## TRAPPC6A Trafficking protein particle complex subunit 6A in Homo sapiens

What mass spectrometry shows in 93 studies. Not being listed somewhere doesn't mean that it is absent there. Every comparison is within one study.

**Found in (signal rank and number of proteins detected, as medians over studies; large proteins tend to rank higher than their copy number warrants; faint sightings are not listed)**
iPSC-derived macrophages  #1800 of 9100 (1 study)
HMy2.C1R cells  #2400 of 7700 (1 study)
iPSC-derived midbrain progenitor cells  #2400 of 6700 (1 study)
22Rv1 cells  #2400 of 6100 (2 studies, 2200 to 2600)
MDA-MB-468 cells  #2400 of 5600 (1 study)
SK-BR-3 cells  #2800 of 5600 (1 study)
HEK293T cells  #3600 of 7800 (3 studies, 3500 to 5500)
stem cell-derived islets  #2800 of 4700 (1 study)
Ramos cells  #3200 of 5500 (2 studies, 3100 to 3300)
SK-N-BE(2) cells  #3800 of 7600 (1 study)
MCF-7 cells  #3900 of 7600 (6 studies, 2700 to 5500)
germinal vesicle oocytes  #3500 of 6000 (1 study)
Jurkat cells  #3900 of 7100 (6 studies, 2100 to 5200)
kidney tubulointerstitium  #3900 of 6800 (1 study)
MV4-11 cells  #4100 of 7400 (3 studies, 3000 to 4700)
lymphoma cell lines  #4600 of 9100 (1 study)
embryonic stem cells  #4200 of 7200 (1 study)
T-ALL cells  #4300 of 7500 (1 study)
MM.1S cells  #4300 of 7600 (2 studies, 4100 to 4500)
HL-60 cells  #3800 of 5900 (1 study)
BT-474 cells  #3900 of 6100 (3 studies, 2900 to 6700)
LNCaP AI cells  #4200 of 6700 (1 study)
HEK293 cells  #4600 of 8000 (2 studies, 3900 to 5300)
SUM159PT cells  #3900 of 5600 (1 study)
MCF10A cells  #3900 of 5600 (1 study)
THP-1 macrophages  #4400 of 7100 (1 study)
Flp-In 293 cells  #4600 of 7700 (1 study)
LNCaP cells  #5000 of 8800 (1 study)
THP-1 macrophages (Homo sapiens with Vaccinia virus)  #4500 of 7200 (1 study)
HT-29 cells  #5100 of 9400 (2 studies, 4600 to 5700)
AML cells  #4400 of 6600 (1 study)
PC-3 cells  #5200 of 9000 (1 study)
K562 cells  #4800 of 7700 (5 studies, 3800 to 5300)
iPSC-derived microglia  #4400 of 6500 (1 study)
U937 cells  #4600 of 6800 (2 studies, 4300 to 4900)
SH-SY5Y cells  #5300 of 9000 (2 studies, 5000 to 5700)
SW480 cells  #5400 of 8800 (2 studies, 5300 to 5500)
SW1463 cells  #5400 of 8600 (1 study)
mobilized peripheral blood CD34+ cells  #5400 of 8300 (1 study)
MEG-01 cells  #5100 of 7400 (1 study)
A431 cells  #5300 of 7900 (1 study)
A549 cells  #5300 of 7900 (5 studies, 3100 to 5500)
leukemic stem/progenitor cells  #5300 of 7800 (1 study)
RC-K8 cells  #5400 of 7800 (1 study)
SW620 cells  #5500 of 7900 (1 study)
PANC-1 cells  #5500 of 7800 (1 study)
MIA PaCa-2 cells  #5800 of 8600 (1 study)
NALM-6 cells  #5600 of 8100 (1 study)
colorectal tumor  #6300 of 10000 (1 study)
NCI-H660 cells  #6200 of 9500 (1 study)
DLD-1 cells  #6200 of 9300 (2 studies, 6000 to 6400)
SK-MEL-28 cells  #6900 of 11000 (1 study)
1321N1 cells  #7500 of 11000 (1 study)

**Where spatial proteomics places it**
cytosol (UniProt gives Golgi and endoplasmic reticulum)  NCI-H2009 cells
golgi apparatus  HEK293 cells

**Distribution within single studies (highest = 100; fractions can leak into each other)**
T47D cells 100, MCF7 cells 97, HCC1143 cells 78, SUM149PT cells 65, down to CAL-51 cells 25
MDA-MB-468 cells 100, HCC1599 cells 72, HCC2157 cells 51, HCC1937 cells 45, down to MDA-MB-231 cells 27
KARPAS-45 cells 100, COG-LL-317 cells 74, P12-ICHIKAWA cells 70, MOLT-13 cells 67, down to NALM-16 cells 28

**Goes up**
gefitinib (48 h) vs untreated, both with control siRNA [human A431 epidermoid carcinoma cells]: 1.5× (n=3)
gefitinib (48 h) vs untreated, both with BCL6 siRNA [human A431 epidermoid carcinoma cells]: 1.6× (n=3)
triple-negative breast tumor vs matched adjacent non-tumor tissue [surgically resected breast tissue from patients with triple-negative breast cancer]: 2.1× (n=9)
Torin vs DMSO [cultured human cells (FamC set)]: 1.5× (n=4)
embryoid bodies vs iPSCs [embryoid bodies differentiated from human hi12 iPSCs vs human hi12 induced pluripotent stem cells]: 1.4× (n=3)
gefitinib-resistant HCC827/GR vs parental HCC827 [human HCC827 lung adenocarcinoma cells]: 3.1× (n=3)
auxin-induced UPF1 depletion (15 h) vs DMSO [human HCT116 cells with auxin-inducible degron-tagged UPF1]: 1.9× (n=5)
auxin-induced UPF1 depletion (18 h) vs DMSO [human HCT116 cells with auxin-inducible degron-tagged UPF1]: 1.9× (n=5)
auxin-induced UPF1 depletion (24 h) vs DMSO [human HCT116 cells with auxin-inducible degron-tagged UPF1]: 1.6× (n=4)
E326K GCase overexpression vs empty vector [human Flp-In T-REx HEK293 cells inducibly expressing V5-FLAG-tagged GCase or empty vector]: 1.4× (n=2)
venetoclax-azacitidine resistant subline vs parental [human HL-60 acute myeloid leukemia cells]: 2× (n=4)
iPSC 201B7 vs parental dermal fibroblasts [human induced pluripotent stem cells 201B7 vs human dermal fibroblasts HDF1388 in culture]: 2.9× (n=3)
ONECUT2 induction with doxycycline vs uninduced [human NCI-H510 small cell lung cancer cells with doxycycline-inducible ONECUT2]: 1.7× (n=4)
RMC-7977 (168 h) vs DMSO [human PANC-1 pancreatic cancer cells]: 1.9× (n=3)
day 8 vs day 0 of neuronal induction, 2D culture [human ReNcell neural stem cells differentiated into neurons]: 1.5× (n=2)
day 18 vs day 0 of neuronal induction, 2D culture [human ReNcell neural stem cells differentiated into neurons]: 1.6× (n=2)
differentiated vs undifferentiated, wild type [human SH-SY5Y neuroblastoma cells]: 2.4× (n=3)

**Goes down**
TGS1 knockdown vs control shRNA [human acute myeloid leukaemia cells]: 1.6× (n=3)
alpha variant SARS-CoV-2 (3 days) vs not infected [human Calu-3 lung adenocarcinoma cells]: 1.4× (n=3)
CB039 (24 h) vs DMSO [human HCT-116 colon cancer cells]: 1.6× (n=4)
hypoxia (1% O2, 1 week) vs normoxia (21% O2) [human HEK293 wild-type cells]: quantified only in Normoxia (n=3)
chronic heat stress 39 °C for 1 day vs 37 °C, wild type [human HEK293T cells]: 2.8× (n=3)
chronic heat stress 39 °C for 1 day vs 37 °C, Hsp90α knockout [human HEK293T cells]: 1.8× (n=3)
chronic heat stress 39 °C for 4 days vs 37 °C, Hsp90α knockout [human HEK293T cells]: 1.6× (n=3)
day 60 vs day 5 of maturation, wild type [human iPSC-derived cardiomyocytes]: quantified only in WT day 5 (n=3)
day 4 of differentiation vs day 0 iPSCs [human Ff-I01 iPSCs differentiated into hepatocyte-like cells in 2D culture]: 2.5× (n=2)
day 7 of differentiation vs day 0 iPSCs [human Ff-I01 iPSCs differentiated into hepatocyte-like cells in 2D culture]: 2.3× (n=3)
day 9 of differentiation vs day 0 iPSCs [human Ff-I01 iPSCs differentiated into hepatocyte-like cells in 2D culture]: 1.4× (n=3)
day 11 of differentiation vs day 0 iPSCs [human Ff-I01 iPSCs differentiated into hepatocyte-like cells in 2D culture]: 1.8× (n=3); this study has 3 more such comparisons
erdafitinib-resistant vs parental [human JMSU1 bladder cancer cells]: 1.9× (n=3)
compound T (48 h) vs DMSO [human LNCaP cells]: 1.9× (n=3)
long-term estrogen-deprived (LTED) vs parental, both serum-starved and unstimulated [human MCF7 breast cancer cells]: 1.6× (n=3)
tamoxifen-resistant (TAMR) vs parental, both serum-starved and unstimulated [human MCF7 breast cancer cells]: 2.3× (n=3)
long-term estrogen deprivation vs parental regular medium [human MCF7 breast cancer cells]: 1.5× (n=3)
3 nM carfilzomib (16 h) vs DMSO [human OPM2 multiple myeloma cells]: 1.5× (n=3)
compound T (48 h) vs DMSO [human PC3 cells]: 2.1× (n=3)
10 µM TBBPA vs DMSO (4 days) [in vitro differentiated human SGBS adipocytes]: quantified only in DMSO 4 days (n=4)
10 µM TBBPS vs DMSO (4 days) [in vitro differentiated human SGBS adipocytes]: quantified only in DMSO 4 days (n=4)
4 days vs 0 min of differentiation [human pluripotent stem cells differentiating into cerebral organoids]: 1.4× (n=4)

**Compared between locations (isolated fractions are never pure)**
late vs early endosomes, infected without amphotericin B [Homo sapiens A549 cells]: 1.7× higher (n=3)
nucleus vs cytosol, resting cells [Homo sapiens CD4+ T cells]: 2.5× lower (n=3)
membrane/organelle fraction vs cytosol, resting cells [Homo sapiens CD4+ T cells]: 2.9× lower (n=3)
PC3 vs 22RV1 cells, both vehicle controls in full medium [Homo sapiens]: 9× lower (n=2)